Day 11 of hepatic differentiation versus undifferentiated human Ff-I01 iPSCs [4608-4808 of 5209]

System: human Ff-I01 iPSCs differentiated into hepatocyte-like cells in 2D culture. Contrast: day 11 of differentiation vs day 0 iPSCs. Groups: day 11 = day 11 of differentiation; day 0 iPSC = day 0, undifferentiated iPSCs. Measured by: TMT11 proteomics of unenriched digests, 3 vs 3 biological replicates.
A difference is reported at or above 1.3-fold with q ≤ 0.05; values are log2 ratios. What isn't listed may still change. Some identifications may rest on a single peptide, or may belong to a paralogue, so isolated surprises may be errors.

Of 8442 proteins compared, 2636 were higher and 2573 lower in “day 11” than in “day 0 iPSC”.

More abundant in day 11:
MRPS11 (Small ribosomal subunit protein uS11m): +0.6; FHIP2A (FHF complex subunit HOOK interacting protein 2A): +0.6; NOTCH3 (Neurogenic locus notch homolog protein 3): +0.6; RAB22A (Ras-related protein Rab-22A): +0.6; RBM3 (RNA-binding protein 3): +0.6; ZNF281 (Zinc finger protein 281): +0.6; NEK7 (Serine/threonine-protein kinase Nek7): +0.6; KBTBD11 (Kelch repeat and BTB domain-containing protein 11): +0.6; NDC1 (Nucleoporin NDC1): +0.6; SNX7 (Sorting nexin-7): +0.6; NEDD4L (E3 ubiquitin-protein ligase NEDD4-like): +0.6; TAX1BP1 (Tax1-binding protein 1): +0.6; SMARCA4 (SWI/SNF-related matrix-associated actin-dependent regulator of chromatin subfamily A member 4): +0.6; RBM34 (RNA-binding protein 34): +0.6; FBXO2 (F-box only protein 2): +0.6; RNPC3 (RNA-binding region-containing protein 3): +0.6; RAB11FIP1 (Rab11 family-interacting protein 1): +0.6; GYS1 (Glycogen [starch] synthase, muscle): +0.6; YME1L1 (ATP-dependent zinc metalloprotease YME1L1): +0.6; KCTD6 (BTB/POZ domain-containing protein KCTD6): +0.6; TJP3 (Tight junction protein ZO-3): +0.6; NADSYN1 (Glutamine-dependent NAD(+) synthetase): +0.6; GLDC (Glycine dehydrogenase (decarboxylating), mitochondrial): +0.6; EXTL3 (Exostosin-like 3): +0.6; E9PPU0: +0.6; CALU (Calumenin): +0.6; PTPN9 (Tyrosine-protein phosphatase non-receptor type 9): +0.6; SNX16 (Sorting nexin-16): +0.6; ALDH3A2 (Aldehyde dehydrogenase family 3 member A2): +0.6; FAM76B (Protein FAM76B): +0.6.
SNX24 (Sorting nexin-24): +0.6; SEPTIN7 (Septin-7): +0.6; RAB4B (Ras-related protein Rab-4B): +0.6; LOH12CR1 (Loss of heterozygosity 12 chromosomal region 1 protein): +0.6; DGUOK (Deoxyguanosine kinase, mitochondrial): +0.6; ZFR (Zinc finger RNA-binding protein): +0.6; MYO1C (Unconventional myosin-Ic): +0.6; TRA2B (Transformer-2 protein homolog beta): +0.6; RNF5 (E3 ubiquitin-protein ligase RNF5): +0.6; ABITRAM (Protein Abitram): +0.6; PIP4K2C (Phosphatidylinositol 5-phosphate 4-kinase type-2 gamma): +0.6; ECH1 (Delta(3,5)-Delta(2,4)-dienoyl-CoA isomerase, mitochondrial): +0.6; NKRF (NF-kappa-B-repressing factor): +0.6; DNAJC15 (DnaJ homolog subfamily C member 15): +0.6; ATP5PD (ATP synthase peripheral stalk subunit d, mitochondrial): +0.6; EPHB2 (Receptor protein-tyrosine kinase): +0.6; CLCN6 (H(+)/Cl(-) exchange transporter 6): +0.6; ANXA6 (Annexin): +0.6; ARLN (Sarcoplasmic/endoplasmic reticulum calcium ATPase regulator ARLN): +0.6; GLG1 (Golgi apparatus protein 1): +0.6; TIMM22 (Mitochondrial import inner membrane translocase subunit Tim22): +0.5; STOML2 (Stomatin-like protein 2, mitochondrial): +0.5; CAAP1 (Caspase activity and apoptosis inhibitor 1): +0.5; SOWAHC (Ankyrin repeat domain-containing protein SOWAHC): +0.5; SP1 (Transcription factor Sp1): +0.5; PACS1 (Phosphofurin acidic cluster sorting protein 1): +0.5; NFS1 (Cysteine desulfurase): +0.5; PDS5B (Sister chromatid cohesion protein PDS5 homolog B): +0.5; WDR55 (WD repeat-containing protein 55): +0.5; ZZZ3 (ZZ-type zinc finger-containing protein 3): +0.5.
ELOVL4 (Very long chain fatty acid elongase 4): +0.5; ALKBH5 (RNA demethylase ALKBH5): +0.5; RFX1 (MHC class II regulatory factor RFX1): +0.5; SIN3B (Paired amphipathic helix protein Sin3b): +0.5; LIMA1 (LIM domain and actin-binding protein 1): +0.5; ATP13A3 (Polyamine-transporting ATPase 13A3): +0.5; UGGT1 (UDP-glucose:glycoprotein glucosyltransferase 1): +0.5; HSD17B10 (3-hydroxyacyl-CoA dehydrogenase type-2): +0.5; SPATA20 (Spermatogenesis-associated protein 20): +0.5; FBXO38 (F-box only protein 38): +0.5; FIP1L1 (Pre-mRNA 3'-end-processing factor FIP1): +0.5; TRA2A (Transformer-2 protein homolog alpha): +0.5; RETREG2 (Reticulophagy regulator 2): +0.5; CELF2 (CUGBP Elav-like family member 2): +0.5; GPX7 (Glutathione peroxidase 7): +0.5; PPP1R10 (Serine/threonine-protein phosphatase 1 regulatory subunit 10): +0.5; DAPK3 (Death-associated protein kinase 3): +0.5; PARS2 (Probable proline--tRNA ligase, mitochondrial): +0.5; VAT1 (Synaptic vesicle membrane protein VAT-1 homolog): +0.5; HCCS (Holocytochrome c-type synthase): +0.5; CNP (2',3'-cyclic-nucleotide 3'-phosphodiesterase): +0.5; HMBOX1 (Homeobox-containing protein 1): +0.5; CLPP (ATP-dependent Clp protease proteolytic subunit, mitochondrial): +0.5; SYNE2 (Nesprin-2): +0.5; C3 (Complement C3): +0.5; PRKCD (Protein kinase C delta type): +0.5; RBFA (Putative ribosome-binding factor A, mitochondrial): +0.5; TIMM10 (Mitochondrial import inner membrane translocase subunit Tim10): +0.5; VPS45 (Vacuolar protein sorting-associated protein 45): +0.5; TOM1 (Target of Myb1 membrane trafficking protein): +0.5.
PAK4 (Serine/threonine-protein kinase PAK 4): +0.5; CIR1 (Corepressor interacting with RBPJ 1): +0.5; CCDC134 (Coiled-coil domain-containing protein 134): +0.5; NDUFV3 (NADH dehydrogenase [ubiquinone] flavoprotein 3, mitochondrial): +0.5; NDUFB1 (NADH dehydrogenase [ubiquinone] 1 beta subcomplex subunit 1): +0.5; RARS2 (Probable arginine--tRNA ligase, mitochondrial): +0.5; STAG1 (Cohesin subunit SA-1): +0.5; BAZ1A (Bromodomain adjacent to zinc finger domain protein 1A): +0.5; EPC1 (Enhancer of polycomb homolog 1): +0.5; RPL14 (Large ribosomal subunit protein eL14): +0.5.

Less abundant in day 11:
DIAPH2 (Protein diaphanous homolog 2): -0.5; EIF3C (Eukaryotic translation initiation factor 3 subunit C): -0.5; NUP88 (Nuclear pore complex protein Nup88): -0.5; MAEA (Macrophage erythroblast attacher): -0.5; PUF60 (Poly(U)-binding-splicing factor PUF60): -0.5; DYNC2H1 (Cytoplasmic dynein 2 heavy chain 1): -0.5; ROCK2 (Rho-associated protein kinase 2): -0.5; PPIL4 (Peptidyl-prolyl cis-trans isomerase-like 4): -0.5; EXOSC7 (Exosome complex component RRP42): -0.5; PABIR1 (PPP2R1A-PPP2R2A-interacting phosphatase regulator 1): -0.5; EXOSC5 (Exosome complex component RRP46): -0.5; RECQL (ATP-dependent DNA helicase Q1): -0.5; SLC4A1AP (Kanadaptin): -0.5; VPS37A (Vacuolar protein sorting-associated protein 37A): -0.5; DAGLB (Sn1-specific diacylglycerol lipase beta): -0.5; SUDS3 (Sin3 histone deacetylase corepressor complex component SDS3): -0.5; SIPA1L1 (Signal-induced proliferation-associated 1-like protein 1): -0.5.
HERC1 (Probable E3 ubiquitin-protein ligase HERC1): -0.5; UBQLN2 (Ubiquilin-2): -0.5; OGA (Protein O-GlcNAcase): -0.5; NUP93 (Nuclear pore complex protein Nup93): -0.5; ARID3B (AT-rich interactive domain-containing protein 3B): -0.5; SH3BGRL3 (SH3 domain-binding glutamic acid-rich-like protein 3): -0.5; INPPL1 (Phosphatidylinositol 3,4,5-trisphosphate 5-phosphatase 2): -0.5; SHROOM2 (Protein Shroom2): -0.5; TIMMDC1 (Complex I assembly factor TIMMDC1, mitochondrial): -0.5; RPL6 (Large ribosomal subunit protein eL6): -0.5; HMG20B (SWI/SNF-related matrix-associated actin-dependent regulator of chromatin subfamily E member 1-related): -0.5; ASCC1 (Activating signal cointegrator 1 complex subunit 1): -0.5; FKBP3 (Peptidyl-prolyl cis-trans isomerase FKBP3): -0.5; MAPK7 (Mitogen-activated protein kinase 7): -0.5; NPEPL1 (Probable aminopeptidase NPEPL1): -0.5; UTP25 (U3 small nucleolar RNA-associated protein 25 homolog): -0.5; EIF4A3 (Eukaryotic initiation factor 4A-III): -0.5.
NT5C (5'(3')-deoxyribonucleotidase, cytosolic type): -0.5; ARL14EP (ARL14 effector protein): -0.5; UIMC1 (BRCA1-A complex subunit RAP80): -0.5; OSGEPL1 (tRNA N6-adenosine threonylcarbamoyltransferase, mitochondrial): -0.5; DNPEP (Aspartyl aminopeptidase): -0.5; RNF14 (E3 ubiquitin-protein ligase RNF14): -0.5; ACTR1A (Alpha-centractin): -0.5; BACC1 (BPTF-associated chromatin complex component 1): -0.5; URI1 (Unconventional prefoldin RPB5 interactor 1): -0.5; TRMT6 (tRNA (adenine(58)-N(1))-methyltransferase non-catalytic subunit TRM6): -0.5; PSMD3 (26S proteasome non-ATPase regulatory subunit 3): -0.5; LSM4 (U6 snRNA-associated Sm-like protein LSm4): -0.5; DYNC1H1 (Cytoplasmic dynein 1 heavy chain 1): -0.5; NAXE (NAD(P)H-hydrate epimerase): -0.5; NXT2 (NTF2-related export protein 2): -0.5; PIAS1 (E3 SUMO-protein ligase PIAS1): -0.5; EHMT2 (Histone-lysine N-methyltransferase EHMT2): -0.5.
TRIM56 (E3 ubiquitin-protein ligase TRIM56): -0.5; GGA3 (ADP-ribosylation factor-binding protein GGA3): -0.5; FLYWCH2 (FLYWCH family member 2): -0.5; ASCC2 (Activating signal cointegrator 1 complex subunit 2): -0.5; RPL5 (Large ribosomal subunit protein uL18): -0.5; ZFYVE1 (Zinc finger FYVE domain-containing protein 1): -0.5; BEND3 (BEN domain-containing protein 3): -0.5; NIT1 (Deaminated glutathione amidase): -0.5; CEBPZ (CCAAT/enhancer-binding protein zeta): -0.5; RIPK2 (Receptor-interacting serine/threonine-protein kinase 2): -0.5; TTL (Tubulin--tyrosine ligase): -0.5; PTPN23 (Tyrosine-protein phosphatase non-receptor type 23): -0.5; NUP37 (Nucleoporin Nup37): -0.5; MED12L (Mediator of RNA polymerase II transcription subunit 12-like protein): -0.5; QRSL1 (Glutamyl-tRNA(Gln) amidotransferase subunit A, mitochondrial): -0.5; SFSWAP (Splicing factor, suppressor of white-apricot homolog): -0.5; MTMR1 (Myotubularin-related protein 1): -0.5.
WNK1 (Serine/threonine-protein kinase WNK1): -0.5; NSUN2 (RNA cytosine C(5)-methyltransferase NSUN2): -0.5; MAPK1 (Mitogen-activated protein kinase 1): -0.5; PFKFB3 (6-phosphofructo-2-kinase/fructose-2,6-bisphosphatase 3): -0.5; ZFYVE21 (Zinc finger FYVE domain-containing protein 21): -0.5; DHODH (Dihydroorotate dehydrogenase (quinone), mitochondrial): -0.5; UBQLN1 (Ubiquilin-1): -0.5; GTF3C6 (General transcription factor 3C polypeptide 6): -0.5; LRPPRC (Leucine-rich PPR motif-containing protein, mitochondrial): -0.5; GMEB1 (Glucocorticoid modulatory element-binding protein 1): -0.5; CENPM (Centromere protein M): -0.5; RNMT (mRNA cap guanine-N(7) methyltransferase): -0.5; CCDC97 (Coiled-coil domain-containing protein 97): -0.5; MAML1 (Mastermind-like protein 1): -0.5; MTARC2 (Mitochondrial amidoxime reducing component 2): -0.5; CRK (Adapter molecule crk): -0.5; PPCS (Phosphopantothenate--cysteine ligase): -0.5.
SGTB (Small glutamine-rich tetratricopeptide repeat-containing protein beta): -0.5; PSMD6 (26S proteasome non-ATPase regulatory subunit 6): -0.5; RGPD3 (RanBP2-like and GRIP domain-containing protein 3): -0.5; S100A11 (Protein S100-A11): -0.5; CD2BP2 (CD2 antigen cytoplasmic tail-binding protein 2): -0.5; RPS21 (40S ribosomal protein S21): -0.5; SMARCAL1 (SWI/SNF-related matrix-associated actin-dependent regulator of chromatin subfamily A-like protein 1): -0.5; PSMB1 (Proteasome subunit beta type-1): -0.5; HDGF (Hepatoma-derived growth factor): -0.5; POLR3F (DNA-directed RNA polymerase III subunit RPC6): -0.5; DDX55 (ATP-dependent RNA helicase DDX55): -0.5; RPS24 (40S ribosomal protein S24): -0.5; PSMC4 (26S proteasome regulatory subunit 6B): -0.5; IST1 (IST1 homolog): -0.5; GRK2 (Beta-adrenergic receptor kinase 1): -0.5; PSMA1 (Proteasome subunit alpha type-1): -0.5.